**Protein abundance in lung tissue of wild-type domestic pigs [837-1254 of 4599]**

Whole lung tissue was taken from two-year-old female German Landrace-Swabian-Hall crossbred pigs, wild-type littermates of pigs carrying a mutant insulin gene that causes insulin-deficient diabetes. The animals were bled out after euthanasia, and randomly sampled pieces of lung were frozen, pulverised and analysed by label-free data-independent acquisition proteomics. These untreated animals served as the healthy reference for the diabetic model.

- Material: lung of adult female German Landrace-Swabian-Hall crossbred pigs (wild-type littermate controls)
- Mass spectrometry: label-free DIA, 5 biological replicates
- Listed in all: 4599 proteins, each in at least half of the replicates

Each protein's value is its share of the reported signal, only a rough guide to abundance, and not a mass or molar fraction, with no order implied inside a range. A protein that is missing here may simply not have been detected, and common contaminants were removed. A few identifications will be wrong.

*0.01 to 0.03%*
{"symbol": "ABLIM1", "protein": "Actin binding LIM protein 1"}
{"symbol": "ACAA2", "protein": "3-ketoacyl-CoA thiolase, mitochondrial"}
{"symbol": "ACADL", "protein": "Long-chain specific acyl-CoA dehydrogenase, mitochondrial"}
{"symbol": "ACADM", "protein": "Medium-chain specific acyl-CoA dehydrogenase, mitochondrial"}
{"symbol": "ACAT2", "protein": "Acetyl-CoA acetyltransferase 2"}
{"symbol": "ACO1", "protein": "Citrate hydro-lyase"}
{"symbol": "ACOT4", "protein": "Uncharacterized protein"}
{"symbol": "ACSF2", "protein": "Acyl-CoA synthetase family member 2"}
{"symbol": "ACSL1", "protein": "Acyl-CoA synthetase long chain family member 1"}
{"symbol": "ACSL5", "protein": "Acyl-CoA synthetase long chain family member 5"}
{"symbol": "ACTR1A", "protein": "Alpha-centractin"}
{"symbol": "ACY1", "protein": "Aminoacylase-1"}
{"symbol": "AFDN", "protein": "Afadin, adherens junction formation factor"}
{"symbol": "ALAD", "protein": "Delta-aminolevulinic acid dehydratase"}
{"symbol": "ALDH1L2", "protein": "Formyltetrahydrofolate dehydrogenase"}
{"symbol": "ALDH4A1", "protein": "Multifunctional fusion protein"}
{"symbol": "ALDH6A1", "protein": "Aldehyde dehydrogenase 6 family member A1"}
{"symbol": "ALDH7A1", "protein": "Aldehyde dehydrogenase (NAD(+))"}
{"symbol": "AMBP", "protein": "Protein AMBP"}
{"symbol": "ANXA13", "protein": "Annexin"}
{"symbol": "AP1B1", "protein": "AP complex subunit beta"}
{"symbol": "AP1G1", "protein": "AP-1 complex subunit gamma"}
{"symbol": "AP2M1", "protein": "AP-2 complex subunit mu"}
{"symbol": "APEX1", "protein": "DNA-(apurinic or apyrimidinic site) endonuclease"}
{"symbol": "API5", "protein": "Apoptosis inhibitor 5"}
{"symbol": "ARCN1", "protein": "Coatomer subunit delta"}
{"symbol": "ARL8B", "protein": "Uncharacterized protein"}
{"symbol": "ARRB1", "protein": "Arrestin beta 1"}
{"symbol": "ASAH1", "protein": "N-acylsphingosine amidohydrolase 1"}
{"symbol": "ASRGL1", "protein": "Asparaginase-like protein 1"}
{"symbol": "ATL3", "protein": "Atlastin GTPase 3"}
{"symbol": "ATP6V1A", "protein": "V-type proton ATPase catalytic subunit A"}
{"symbol": "ATP6V1B2", "protein": "Vacuolar proton pump subunit B"}
{"symbol": "BCAT2", "protein": "Branched-chain-amino-acid transaminase"}
{"symbol": "BDH1", "protein": "3-hydroxybutyrate dehydrogenase 1"}
{"symbol": "BLVRA", "protein": "Biliverdin reductase A"}
{"symbol": "BTF3L4", "protein": "Transcription factor BTF3"}
{"symbol": "BUB3", "protein": "BUB3 mitotic checkpoint protein"}
{"symbol": "C1QC", "protein": "Complement C1q C chain"}
{"symbol": "C9H1orf116", "protein": "Chromosome 9 C1orf116 homolog"}
{"symbol": "CAND1", "protein": "Cullin associated and neddylation dissociated 1"}
{"symbol": "CASP3", "protein": "Caspase-3"}
{"symbol": "CCT7", "protein": "T-complex protein 1 subunit eta"}
{"symbol": "CD58", "protein": "CD58 molecule"}
{"symbol": "CD81", "protein": "Tetraspanin"}
{"symbol": "CDH13", "protein": "Cadherin-13"}
{"symbol": "CDV3", "protein": "CDV3 homolog"}
{"symbol": "CHCHD2", "protein": "Coiled-coil-helix-coiled-coil-helix domain-containing protein 2"}
{"symbol": "CHCHD3", "protein": "Uncharacterized protein"}
{"symbol": "CHI3L1", "protein": "Chitinase-3-like protein 1"}
{"symbol": "CKAP4", "protein": "Cytoskeleton associated protein 4"}
{"symbol": "CLEC14A", "protein": "C-type lectin domain containing 14A"}
{"symbol": "CLIC2", "protein": "Chloride intracellular channel protein"}
{"symbol": "CLINT1", "protein": "Clathrin interactor 1"}
{"symbol": "CLTB", "protein": "Clathrin light chain"}
{"symbol": "COL3A1", "protein": "Collagen type III alpha 1 chain"}
{"symbol": "COL4A4", "protein": "Collagen type IV alpha 4 chain"}
{"symbol": "COL5A2", "protein": "Collagen type V alpha 2 chain"}
{"symbol": "COPA", "protein": "Coatomer subunit alpha"}
{"symbol": "COPB1", "protein": "Coatomer subunit beta"}
{"symbol": "COPB2", "protein": "Coatomer subunit beta'"}
{"symbol": "COPS4", "protein": "COP9 signalosome complex subunit 4"}
{"symbol": "CPM", "protein": "Carboxypeptidase M"}
{"symbol": "CSE1L", "protein": "Chromosome segregation 1-like protein"}
{"symbol": "CYRIB", "protein": "CYFIP related Rac1 interactor B"}
{"symbol": "DAZAP1", "protein": "Cold-inducible RNA-binding protein"}
{"symbol": "DDAH1", "protein": "Dimethylargininase"}
{"symbol": "DDX1", "protein": "ATP-dependent RNA helicase DDX1"}
{"symbol": "DEK", "protein": "SAP domain-containing protein"}
{"symbol": "DIAPH1", "protein": "Diaphanous related formin 1"}
{"symbol": "DMTN", "protein": "Dematin actin binding protein"}
{"symbol": "DNM2", "protein": "Dynamin GTPase"}
{"symbol": "DNPEP", "protein": "Aspartyl aminopeptidase"}
{"symbol": "DPY30", "protein": "Dpy-30 histone methyltransferase complex regulatory subunit"}
{"symbol": "DYNC1LI2", "protein": "Dynein light intermediate chain"}
{"symbol": "ECM1", "protein": "Extracellular matrix protein 1"}
{"symbol": "EFEMP1", "protein": "Uncharacterized protein"}
{"symbol": "EFEMP2", "protein": "EGF containing fibulin extracellular matrix protein 2"}
{"symbol": "EIF3A", "protein": "Eukaryotic translation initiation factor 3 subunit A"}
{"symbol": "EIF3E", "protein": "Eukaryotic translation initiation factor 3 subunit E"}
{"symbol": "EIF3K", "protein": "Eukaryotic translation initiation factor 3 subunit K"}
{"symbol": "EIF4A3", "protein": "Eukaryotic initiation factor 4A-III"}
{"symbol": "EIF4G1", "protein": "Eukaryotic translation initiation factor 4 gamma 1"}
{"symbol": "EIF5", "protein": "Eukaryotic translation initiation factor 5"}
{"symbol": "ENAH", "protein": "WH1 domain-containing protein"}
{"symbol": "EPRS1", "protein": "Glutamyl-tRNA synthetase"}
{"symbol": "ERN1", "protein": "ICAM_N domain-containing protein"}
{"symbol": "FBLN1", "protein": "Fibulin-1"}
{"symbol": "FECH", "protein": "Ferrochelatase"}
{"symbol": "FIS1", "protein": "Mitochondrial fission 1 protein"}
{"symbol": "FKBP11", "protein": "Peptidylprolyl isomerase"}
{"symbol": "FMO5", "protein": "Flavin-containing monooxygenase"}
{"symbol": "FMOD", "protein": "Fibromodulin"}
{"symbol": "FOLR1", "protein": "Folate_rec domain-containing protein"}
{"symbol": "FUBP1", "protein": "Far upstream element binding protein 1"}
{"symbol": "GET3", "protein": ""}
{"symbol": "GLIPR2", "protein": "GLI pathogenesis related 2"}
{"symbol": "GNA13", "protein": "G protein subunit alpha 13"}
{"symbol": "GNAI1", "protein": "G protein subunit alpha i1"}
{"symbol": "GNB4", "protein": "G protein subunit beta 4"}
{"symbol": "GNPDA1", "protein": "Glucosamine-6-phosphate isomerase"}
{"symbol": "GOT1", "protein": "Aspartate aminotransferase, cytoplasmic"}
{"symbol": "GPLD1", "protein": "Glycosyl-phosphatidylinositol-specific phospholipase D"}
{"symbol": "GSS", "protein": "Glutathione synthetase"}
{"symbol": "HDGFL3", "protein": "PWWP domain-containing protein"}
{"symbol": "HEXA", "protein": "Beta-hexosaminidase"}
{"symbol": "HEXB", "protein": "Beta-hexosaminidase subunit beta"}
{"symbol": "HK3", "protein": "Hexokinase"}
{"symbol": "HNMT", "protein": "Histamine N-methyltransferase"}
{"symbol": "HNRNPUL2", "protein": "Heterogeneous nuclear ribonucleoprotein U like 2"}
{"symbol": "HSDL1", "protein": "Hydroxysteroid dehydrogenase like 1"}
{"symbol": "HSPB6", "protein": "Heat shock protein family B (small) member 6"}
{"symbol": "HYOU1", "protein": "Hypoxia up-regulated 1"}
{"symbol": "IFI30", "protein": "Gamma-interferon-inducible-lysosomal thiol reductase"}
{"symbol": "IMMT", "protein": "MICOS complex subunit MIC60"}
{"symbol": "ISOC1", "protein": "Isochorismatase domain containing 1"}
{"symbol": "IST1", "protein": "IST1 homolog"}
{"symbol": "ISYNA1", "protein": "Inositol-3-phosphate synthase 1"}
{"symbol": "ITGA2", "protein": "Integrin subunit alpha 2"}
{"symbol": "ITGA5", "protein": "Integrin subunit alpha 5"}
{"symbol": "ITGAL", "protein": "Integrin subunit alpha L"}
{"symbol": "ITGB4", "protein": "Integrin beta"}
{"symbol": "KANK3", "protein": "KN motif and ankyrin repeat domains 3"}
{"symbol": "KIAA1217", "protein": "KIAA1217"}
{"symbol": "KIF5B", "protein": "Kinesin-like protein"}
{"symbol": "LAMP1", "protein": "Lysosomal associated membrane protein 1"}
{"symbol": "LGALS9", "protein": "Galectin"}
{"symbol": "LGMN", "protein": "Asparaginyl endopeptidase"}
{"symbol": "LIMCH1", "protein": "LIM and calponin homology domains 1"}
{"symbol": "LLGL2", "protein": "LLGL scribble cell polarity complex component 2"}
{"symbol": "LMAN2", "protein": "Lectin, mannose binding 2"}
{"symbol": "LOC100513346", "protein": "Coronin"}
{"symbol": "LOC110258310", "protein": "C1q domain-containing protein"}
{"symbol": "LOC110260088", "protein": "Eukaryotic translation initiation factor 3 subunit C"}
{"symbol": "LSM3", "protein": "U6 snRNA-associated Sm-like protein LSm3"}
{"symbol": "LSM6", "protein": "LSM6 homolog, U6 small nuclear RNA and mRNA degradation associated"}
{"symbol": "LSP1", "protein": "Lymphocyte specific protein 1"}
{"symbol": "LTBP2", "protein": "Latent-transforming growth factor beta-binding protein 2"}
{"symbol": "LXN", "protein": "Latexin"}
{"symbol": "LYPLA1", "protein": "Lysophospholipase 1"}
{"symbol": "LYVE1", "protein": "Lymphatic vessel endothelial hyaluronan receptor 1"}
{"symbol": "MAPRE2", "protein": "Microtubule-associated protein RP/EB family member 2"}
{"symbol": "MAT2A", "protein": "S-adenosylmethionine synthase"}
{"symbol": "MAT2B", "protein": "Methionine adenosyltransferase 2 subunit beta"}
{"symbol": "MCAM", "protein": "Uncharacterized protein"}
{"symbol": "MGST1", "protein": "Microsomal glutathione S-transferase 1"}
{"symbol": "MICOS13", "protein": "MICOS complex subunit MIC13"}
{"symbol": "MMP9", "protein": "92 kDa gelatinase"}
{"symbol": "MMRN2", "protein": "Multimerin 2"}
{"symbol": "MT-ATP8", "protein": "ATP synthase F(0) complex subunit 8"}
{"symbol": "MTCH1", "protein": "Uncharacterized protein"}
{"symbol": "MYO1B", "protein": "Myosin IB"}
{"symbol": "MYZAP", "protein": "Uncharacterized protein"}
{"symbol": "NACA", "protein": "NAC-A/B domain-containing protein"}
{"symbol": "NAGA", "protein": "Alpha-galactosidase"}
{"symbol": "NAP1L4", "protein": "Nucleosome assembly protein 1 like 4"}
{"symbol": "NDUFA4", "protein": "Cytochrome c oxidase subunit NDUFA4"}
{"symbol": "NNT", "protein": "Proton-translocating NAD(P)(+) transhydrogenase"}
{"symbol": "NPL", "protein": "N-acetylneuraminate lyase"}
{"symbol": "NUDC", "protein": "Nuclear distribution protein C homolog"}
{"symbol": "NUDT21", "protein": "Cleavage and polyadenylation specificity factor subunit 5"}
{"symbol": "NUMA1", "protein": "Nuclear mitotic apparatus protein 1"}
{"symbol": "OGDH", "protein": "Oxoglutarate dehydrogenase (succinyl-transferring)"}
{"symbol": "OLA1", "protein": "Obg-like ATPase 1"}
{"symbol": "OLFML1", "protein": "Olfactomedin-like domain-containing protein"}
{"symbol": "OLFML3", "protein": "Olfactomedin-like domain-containing protein"}
{"symbol": "OTUB1", "protein": "Ubiquitin thioesterase"}
{"symbol": "OXSR1", "protein": "Serine/threonine-protein kinase OSR1"}
{"symbol": "PAFAH1B1", "protein": "Platelet-activating factor acetylhydrolase IB subunit alpha"}
{"symbol": "PAK2", "protein": "Non-specific serine/threonine protein kinase"}
{"symbol": "PCBD2", "protein": "4a-hydroxytetrahydrobiopterin dehydratase"}
{"symbol": "PCK2", "protein": "Phosphoenolpyruvate carboxykinase (GTP)"}
{"symbol": "PCNP", "protein": "PEST proteolytic signal-containing nuclear protein"}
{"symbol": "PCYOX1", "protein": "Prenylcysteine oxidase 1"}
{"symbol": "PDAP1", "protein": "PDGFA associated protein 1"}
{"symbol": "PDCD6", "protein": "Programmed cell death 6"}
{"symbol": "PDHA1", "protein": "Pyruvate dehydrogenase E1 component subunit alpha, somatic form, mitochondrial"}
{"symbol": "PDLIM2", "protein": "PDZ and LIM domain 2"}
{"symbol": "PDXK", "protein": "Pyridoxal kinase"}
{"symbol": "PEF1", "protein": "Penta-EF-hand domain containing 1"}
{"symbol": "PFDN2", "protein": "Prefoldin subunit 2"}
{"symbol": "PFKL", "protein": "ATP-dependent 6-phosphofructokinase"}
{"symbol": "PGM3", "protein": "Phosphoacetylglucosamine mutase"}
{"symbol": "PLAC9", "protein": "Placenta associated 9"}
{"symbol": "PLGRKT", "protein": "Plasminogen receptor with a C-terminal lysine"}
{"symbol": "PLIN3", "protein": "Perilipin-3"}
{"symbol": "PODXL", "protein": "Podocalyxin"}
{"symbol": "PPA1", "protein": "Inorganic diphosphatase"}
{"symbol": "PPP1CA", "protein": "Serine/threonine-protein phosphatase"}
{"symbol": "PPP1R12A", "protein": "Protein phosphatase 1 regulatory subunit"}
{"symbol": "PPP3CA", "protein": "Serine/threonine-protein phosphatase"}
{"symbol": "PPT1", "protein": "Palmitoyl-protein hydrolase 1"}
{"symbol": "PRKAR2B", "protein": "Protein kinase cAMP-dependent type II regulatory subunit beta"}
{"symbol": "PRKCD", "protein": "Protein kinase C delta type"}
{"symbol": "PSMB2", "protein": "Proteasome subunit beta"}
{"symbol": "PSMB4", "protein": "Proteasome subunit beta type-4"}
{"symbol": "PSMC1", "protein": "26S protease regulatory subunit 4"}
{"symbol": "PSMC2", "protein": "26S proteasome AAA-ATPase subunit RPT1"}
{"symbol": "PSMC4", "protein": "26S proteasome AAA-ATPase subunit RPT3"}
{"symbol": "PSMC5", "protein": "26S proteasome regulatory subunit 8"}
{"symbol": "PSMC6", "protein": "Proteasome 26S subunit, ATPase 6"}
{"symbol": "PSMD13", "protein": "26S proteasome non-ATPase regulatory subunit 13"}
{"symbol": "PSMD14", "protein": "26S proteasome regulatory subunit RPN11"}
{"symbol": "PSMD4", "protein": "26S proteasome non-ATPase regulatory subunit 4"}
{"symbol": "PSMD8", "protein": "26S proteasome non-ATPase regulatory subunit 8"}
{"symbol": "PSMD9", "protein": "26S proteasome non-ATPase regulatory subunit 9"}
{"symbol": "PSME2", "protein": "Proteasome activator complex subunit 2"}
{"symbol": "PTPN6", "protein": "Tyrosine-protein phosphatase non-receptor type"}
{"symbol": "PTPRC", "protein": "Protein-tyrosine-phosphatase"}
{"symbol": "PURA", "protein": "Purine rich element binding protein A"}
{"symbol": "PXN", "protein": "Paxillin"}
{"symbol": "PYCR3", "protein": "Pyrroline-5-carboxylate reductase"}
{"symbol": "QKI", "protein": "KH domain-containing RNA-binding protein QKI"}
{"symbol": "RAB10", "protein": "RAB10, member RAS oncogene family"}
{"symbol": "RAB14", "protein": "Ras-related protein Rab-14"}
{"symbol": "RAB18", "protein": "Ras-related protein Rab-18"}
{"symbol": "RAB5A", "protein": "Ras-related protein Rab-5A"}
{"symbol": "RAB6A", "protein": "Uncharacterized protein"}
{"symbol": "RALA", "protein": "Small monomeric GTPase"}
{"symbol": "RALB", "protein": "Small monomeric GTPase"}
{"symbol": "RALY", "protein": "RALY heterogeneous nuclear ribonucleoprotein"}
{"symbol": "RBBP4", "protein": "Histone-binding protein RBBP4"}
{"symbol": "RBM39", "protein": "RNA binding motif protein 39"}
{"symbol": "RCC2", "protein": "Regulator of chromosome condensation 2"}
{"symbol": "RCN1", "protein": "Reticulocalbin-1"}
{"symbol": "RIDA", "protein": "2-iminobutanoate/2-iminopropanoate deaminase"}
{"symbol": "RPE", "protein": "Ribulose-phosphate 3-epimerase"}
{"symbol": "RPL13A", "protein": "Large ribosomal subunit protein uL13"}
{"symbol": "RPL17-C18orf32", "protein": "60S ribosomal protein L17"}
{"symbol": "RPL23", "protein": "Large ribosomal subunit protein uL14"}
{"symbol": "RPL23A", "protein": "Ribosomal protein L23a"}
{"symbol": "RPL27", "protein": "Large ribosomal subunit protein eL27"}
{"symbol": "RPL27A", "protein": "60S ribosomal protein L27a"}
{"symbol": "RPL3", "protein": "Large ribosomal subunit protein uL3"}
{"symbol": "RPL4", "protein": "60S ribosomal protein L4"}
{"symbol": "RPL5", "protein": "Large ribosomal subunit protein uL18"}
{"symbol": "RPL7A", "protein": "Large ribosomal subunit protein eL8"}
{"symbol": "RPL8", "protein": "60S ribosomal protein L8"}
{"symbol": "RRAS", "protein": "RAS related"}
{"symbol": "RRBP1", "protein": "Ribosome binding protein 1"}
{"symbol": "RTCB", "protein": "RNA-splicing ligase RtcB homolog"}
{"symbol": "RUVBL1", "protein": "RuvB-like helicase"}
{"symbol": "RUVBL2", "protein": "RuvB-like helicase"}
{"symbol": "SEC22B", "protein": "SEC22 vesicle-trafficking protein homolog B"}
{"symbol": "SEC31A", "protein": "SEC31 homolog A, COPII coat complex component"}
{"symbol": "SEC61B", "protein": "Protein transport protein Sec61 subunit beta"}
{"symbol": "SEPTIN8", "protein": "Septin-8"}
{"symbol": "SERPINF1", "protein": "Serpin family F member 1"}
{"symbol": "SF3B2", "protein": "Splicing factor 3B subunit 2"}
{"symbol": "SF3B3", "protein": "Splicing factor 3B subunit 3"}
{"symbol": "SFTPD", "protein": "Pulmonary surfactant-associated protein D"}
{"symbol": "SFXN3", "protein": "Sidoreflexin"}
{"symbol": "SH3GLB1", "protein": "Endophilin-B1"}
{"symbol": "SH3GLB2", "protein": "SH3 domain containing GRB2 like, endophilin B2"}
{"symbol": "SLA-DMB", "protein": "MHC class II, DM beta"}
{"symbol": "SLA-DQA1", "protein": "MHC class II antigen"}
{"symbol": "SLC25A11", "protein": "Mitochondrial 2-oxoglutarate/malate carrier protein"}
{"symbol": "SMTN", "protein": "Smoothelin"}
{"symbol": "SNRNP70", "protein": "U1 small nuclear ribonucleoprotein 70 kDa"}
{"symbol": "SNRPD2", "protein": "Small nuclear ribonucleoprotein Sm D2"}
{"symbol": "SNX12", "protein": "Sorting nexin 12"}
{"symbol": "SNX2", "protein": "Sorting nexin-2"}
{"symbol": "SNX3", "protein": "Sorting nexin-3"}
{"symbol": "SNX6", "protein": "Sorting nexin"}
{"symbol": "SORBS1", "protein": "Sorbin and SH3 domain containing 1"}
{"symbol": "SORBS2", "protein": "Sorbin and SH3 domain-containing protein 2"}
{"symbol": "SRRT", "protein": "Arsenite-resistance protein 2"}
{"symbol": "STT3A", "protein": "Dolichyl-diphosphooligosaccharide--protein glycotransferase"}
{"symbol": "STXBP2", "protein": "Syntaxin-binding protein 2"}
{"symbol": "SUCLG1", "protein": "Succinate--CoA ligase [ADP/GDP-forming] subunit alpha, mitochondrial"}
{"symbol": "SWAP70", "protein": "Switching B cell complex subunit SWAP70"}
{"symbol": "TAX1BP3", "protein": "Tax1 binding protein 3"}
{"symbol": "TBCA", "protein": "Tubulin-specific chaperone A"}
{"symbol": "TECR", "protein": "Very-long-chain enoyl-CoA reductase"}
{"symbol": "THBD", "protein": "Thrombomodulin"}
{"symbol": "THRAP3", "protein": "Thyroid hormone receptor associated protein 3"}
{"symbol": "TMX1", "protein": "Thioredoxin-related transmembrane protein 1"}
{"symbol": "TPD52", "protein": "Tumor protein D52"}
{"symbol": "TPP1", "protein": "Tripeptidyl aminopeptidase"}
{"symbol": "TPPP3", "protein": "Tubulin polymerization-promoting protein family member 3"}
{"symbol": "TRIM25", "protein": "Tripartite motif containing 25"}
{"symbol": "TRIM28", "protein": "Tripartite motif containing 28"}
{"symbol": "TSN", "protein": "Component 3 of promoter of RISC"}
{"symbol": "TUBB6", "protein": "Tubulin beta chain"}
{"symbol": "TXNDC17", "protein": "Thioredoxin domain-containing protein 17"}
{"symbol": "TXNDC5", "protein": "Thioredoxin domain containing 5"}
{"symbol": "UBE2V1", "protein": "Ubiquitin conjugating enzyme E2 V1"}
{"symbol": "UFM1", "protein": "Ubiquitin-fold modifier 1"}
{"symbol": "UGDH", "protein": "UDP-glucose 6-dehydrogenase"}
{"symbol": "UQCRC2", "protein": "Ubiquinol-cytochrome c reductase core protein 2"}
{"symbol": "VAPB", "protein": "Vesicle-associated membrane protein-associated protein B"}
{"symbol": "VPS25", "protein": "ESCRT-II complex subunit VPS25"}
{"symbol": "VSIG2", "protein": "V-set and immunoglobulin domain containing 2"}
{"symbol": "YARS1", "protein": "Tyrosine--tRNA ligase"}

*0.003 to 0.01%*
{"symbol": "AARS1", "protein": "Alanine--tRNA ligase"}
{"symbol": "ACOT9", "protein": "Acyl-CoA thioesterase 9"}
{"symbol": "ADAM10", "protein": "Disintegrin and metalloproteinase domain-containing protein 10"}
{"symbol": "ADGRE1", "protein": "Adhesion G protein-coupled receptor E1"}
{"symbol": "AHNAK2", "protein": "PDZ domain-containing protein"}
{"symbol": "AIMP1", "protein": "Aminoacyl tRNA synthetase complex interacting multifunctional protein 1"}
{"symbol": "ALCAM", "protein": "Activated leukocyte cell adhesion molecule"}
{"symbol": "AP1M1", "protein": "AP-1 complex subunit mu-1"}
{"symbol": "AP2A1", "protein": "AP-2 complex subunit alpha"}
{"symbol": "AP2A2", "protein": "AP-2 complex subunit alpha"}
{"symbol": "ARPC1A", "protein": "Actin-related protein 2/3 complex subunit"}
{"symbol": "ATP2A3", "protein": "Sarcoplasmic/endoplasmic reticulum calcium ATPase 3"}
{"symbol": "CD163", "protein": "Scavenger receptor cysteine-rich type 1 protein M130"}
{"symbol": "CDH1", "protein": "Cadherin-1"}
{"symbol": "CFL2", "protein": "Cofilin-2"}
{"symbol": "CLIC3", "protein": "Chloride intracellular channel 3"}
{"symbol": "COL15A1", "protein": "Collagen type XV alpha 1 chain"}
{"symbol": "COPE", "protein": "Coatomer subunit epsilon"}
{"symbol": "COPG2", "protein": "Coatomer subunit gamma"}
{"symbol": "COPS5", "protein": "COP9 signalosome subunit 5"}
{"symbol": "CPNE1", "protein": "Uncharacterized protein"}
{"symbol": "CSK", "protein": "Tyrosine-protein kinase"}
{"symbol": "CSRP2", "protein": "Uncharacterized protein"}
{"symbol": "CYB5B", "protein": "Cytochrome b5 type B"}
{"symbol": "CYC1", "protein": "Cytochrome c1"}
{"symbol": "DCPS", "protein": "m7GpppX diphosphatase"}
{"symbol": "DCTN1", "protein": "Dynactin subunit 1"}
{"symbol": "DDB1", "protein": "DNA damage-binding protein 1"}
{"symbol": "DDX39B", "protein": "Spliceosome RNA helicase DDX39B"}
{"symbol": "DHDH", "protein": "Trans-1,2-dihydrobenzene-1,2-diol dehydrogenase"}
{"symbol": "DYNC1I2", "protein": "Dynein cytoplasmic 1 intermediate chain 2"}
{"symbol": "EIF3B", "protein": "Eukaryotic translation initiation factor 3 subunit B"}
{"symbol": "EIF3F", "protein": "Eukaryotic translation initiation factor 3 subunit F"}
{"symbol": "EIF3J", "protein": "Eukaryotic translation initiation factor 3 subunit J"}
{"symbol": "EIF4E", "protein": "Eukaryotic translation initiation factor 4E"}
{"symbol": "ELOC", "protein": "Elongin-C"}
{"symbol": "ENPEP", "protein": "Glutamyl aminopeptidase"}
{"symbol": "EPS8L2", "protein": "EPS8 like 2"}
{"symbol": "ERLIN2", "protein": "ER lipid raft associated 2"}
{"symbol": "ERP44", "protein": "Endoplasmic reticulum protein 44"}
{"symbol": "ESYT2", "protein": "Extended synaptotagmin 2"}
{"symbol": "EVPL", "protein": "Envoplakin"}
{"symbol": "FAH", "protein": "Fumarylacetoacetase"}
{"symbol": "FAM107B", "protein": "Uncharacterized protein"}
{"symbol": "FCN1", "protein": "Ficolin-1"}
{"symbol": "FKBP3", "protein": "Peptidylprolyl isomerase"}
{"symbol": "FKBP4", "protein": "Peptidylprolyl isomerase"}
{"symbol": "FMNL1", "protein": "Formin like 1"}
{"symbol": "GFPT1", "protein": "Glutamine--fructose-6-phosphate transaminase (isomerizing)"}
{"symbol": "GLRX3", "protein": "Glutaredoxin 3"}
{"symbol": "GP1BA", "protein": "Glycoprotein Ib platelet subunit alpha"}
{"symbol": "GP1BB", "protein": "Glycoprotein Ib platelet subunit beta"}
{"symbol": "GPD2", "protein": "Glycerol-3-phosphate dehydrogenase"}
{"symbol": "GPX4", "protein": "Phospholipid hydroperoxide glutathione peroxidase"}
{"symbol": "HAGH", "protein": "Hydroxyacylglutathione hydrolase"}
{"symbol": "HIP1R", "protein": "Huntingtin interacting protein 1 related"}
{"symbol": "HSD17B11", "protein": "Uncharacterized protein"}
{"symbol": "IAH1", "protein": "SGNH_hydro domain-containing protein"}
{"symbol": "KTN1", "protein": "Kinectin 1"}
{"symbol": "L3MBTL1", "protein": "Uncharacterized protein"}
{"symbol": "LAMC2", "protein": "Laminin subunit gamma 2"}
{"symbol": "LIN7C", "protein": "Protein lin-7 homolog"}
{"symbol": "LMOD1", "protein": "Leiomodin-1"}
{"symbol": "LOC100623656", "protein": "Sulfotransferase"}
{"symbol": "LOC102162486", "protein": "RNA-binding protein Luc7-like"}
{"symbol": "LOC110256000", "protein": "Amine oxidase"}
{"symbol": "LRRFIP1", "protein": "Uncharacterized protein"}
{"symbol": "MAN2B1", "protein": "Alpha-mannosidase"}
{"symbol": "MARCO", "protein": "SRCR domain-containing protein"}
{"symbol": "MGLL", "protein": "Monoglyceride lipase"}
{"symbol": "MRC2", "protein": "Mannose receptor C type 2"}
{"symbol": "MTDH", "protein": "Metadherin"}
{"symbol": "NAGK", "protein": "GlcNAc kinase"}
{"symbol": "NAPA", "protein": "Alpha-soluble NSF attachment protein"}
{"symbol": "NPTN", "protein": "Neuroplastin"}
{"symbol": "NUMB", "protein": "Protein numb homolog"}
{"symbol": "PACSIN3", "protein": "Protein kinase C and casein kinase substrate in neurons 3"}
{"symbol": "PCNA", "protein": "Proliferating cell nuclear antigen"}
{"symbol": "PICALM", "protein": "Phosphatidylinositol binding clathrin assembly protein"}
{"symbol": "PLCD1", "protein": "Phosphoinositide phospholipase C"}
{"symbol": "PLSCR1", "protein": "Phospholipid scramblase"}
{"symbol": "PLXDC2", "protein": "Plexin domain containing 2"}
{"symbol": "PMM2", "protein": "Phosphomannomutase"}
{"symbol": "POGLUT3", "protein": "KDEL motif-containing protein 2"}
{"symbol": "POR", "protein": "NADPH--cytochrome P450 reductase"}
{"symbol": "PPP1R7", "protein": "Uncharacterized protein"}
{"symbol": "PSMB3", "protein": "Proteasome subunit beta"}
{"symbol": "PSMB8", "protein": "Proteasome subunit beta type-8"}
{"symbol": "PSMD1", "protein": "26S proteasome non-ATPase regulatory subunit 1"}
{"symbol": "PSMD6", "protein": "26S proteasome non-ATPase regulatory subunit 6"}
{"symbol": "PSMF1", "protein": "Proteasome inhibitor PI31 subunit"}
{"symbol": "PSPC1", "protein": "Paraspeckle component 1"}
{"symbol": "PTGS1", "protein": "Cyclooxygenase-1"}
{"symbol": "QSOX1", "protein": "Sulfhydryl oxidase"}
{"symbol": "RAB27A", "protein": "Ras-related protein Rab-27A"}
{"symbol": "RAB2A", "protein": "RAB2A, member RAS oncogene family"}
{"symbol": "RARS1", "protein": "Arginine--tRNA ligase, cytoplasmic"}
{"symbol": "RPIA", "protein": "Ribose-5-phosphate isomerase"}
{"symbol": "RPL35", "protein": "Large ribosomal subunit protein uL29"}
{"symbol": "RPL7", "protein": "Ribosomal protein L7"}
{"symbol": "RPS17", "protein": "Small ribosomal subunit protein eS17"}
{"symbol": "RTN1", "protein": "Reticulon"}
{"symbol": "SACM1L", "protein": "SAC1 like phosphatidylinositide phosphatase"}
{"symbol": "SBDS", "protein": "Ribosome maturation protein SBDS"}
{"symbol": "SEPTIN10", "protein": "Septin"}
{"symbol": "SERBP1", "protein": "Plasminogen activator inhibitor 1 RNA-binding protein isoform 1"}
{"symbol": "SERPING1", "protein": "Serpin family G member 1"}
{"symbol": "SNRPA", "protein": "U1 small nuclear ribonucleoprotein A"}
{"symbol": "SNRPF", "protein": "Sm protein F"}
{"symbol": "SNX1", "protein": "Sorting nexin-1"}
{"symbol": "SNX18", "protein": "Sorting nexin 18"}
{"symbol": "SUCLA2", "protein": "Succinate--CoA ligase [ADP-forming] subunit beta, mitochondrial"}
{"symbol": "TBCB", "protein": "Cytoskeleton-associated protein 1"}
{"symbol": "TCEA1", "protein": "Transcription elongation factor A1"}
{"symbol": "TMED5", "protein": "Transmembrane emp24 domain-containing protein 5"}
{"symbol": "TNS3", "protein": "Tensin 3"}
{"symbol": "TOM1", "protein": "Target of myb1 membrane trafficking protein"}
{"symbol": "TWF2", "protein": "Twinfilin actin binding protein 2"}
{"symbol": "UBA2", "protein": "Uncharacterized protein"}
{"symbol": "UBE2I", "protein": "UBC core domain-containing protein"}
{"symbol": "UBE2M", "protein": "Ubiquitin conjugating enzyme E2 M"}
{"symbol": "VPS4B", "protein": "Vesicle-fusing ATPase"}
{"symbol": "WARS1", "protein": "Tryptophan--tRNA ligase, cytoplasmic"}
{"symbol": "ZNF207", "protein": "Zinc finger protein 207"}